**Pseudomonas aeruginosa dctA2 – C4-dicarboxylate transport protein 2 [Q9I4F5]**

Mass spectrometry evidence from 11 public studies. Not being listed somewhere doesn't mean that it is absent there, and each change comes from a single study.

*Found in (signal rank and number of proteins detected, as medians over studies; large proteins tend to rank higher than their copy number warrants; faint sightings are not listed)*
- cultured cells (Pseudomonas aeruginosa with Pseudomonas phage WCHPA-P1)	rank 700 of 3400 (1 study)
- cultured cells (Pseudomonas aeruginosa with Pseudomonas phage phiKZ)	rank 840 of 3000 (2 studies, 770 to 900)
- cultured cells	rank 910 of 3100 (6 studies, 260 to 2000)

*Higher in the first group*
- carbenicillin (4 h) vs untreated 4 h control — Pseudomonas aeruginosa clinical isolate LESB58 grown in cation-adjusted Mueller-Hinton broth — 5.4-fold (n=4)
- nutrient-replete growth vs 48 h nitrogen starvation — Pseudomonas aeruginosa UCBPP-PA14 cells in MOPS minimal medium — 5.2-fold (n=4)

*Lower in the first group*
- oxaborole-resistant mutant 5 vs wild type — Pseudomonas aeruginosa cultured in LB medium to early stationary phase — 1.6-fold (n=4)
- transition to carbon starvation (immediately after switch) vs 48 h nitrogen starvation — Pseudomonas aeruginosa UCBPP-PA14 cells in MOPS minimal medium — 2.6-fold (n=4)
- 24 h carbon starvation (after nitrogen starvation) vs 48 h nitrogen starvation — Pseudomonas aeruginosa UCBPP-PA14 cells in MOPS minimal medium — 4.9-fold (n=4)
- 6 h vs 1 h of growth — Pseudomonas aeruginosa PA14 liquid cultures — 6.3-fold (n=4)
- 10 h vs 1 h of growth — Pseudomonas aeruginosa PA14 liquid cultures — 5.6-fold (n=4)
- 10 µM D3 vs DMSO — Pseudomonas aeruginosa PAO1 cells — 1.7-fold (n=4)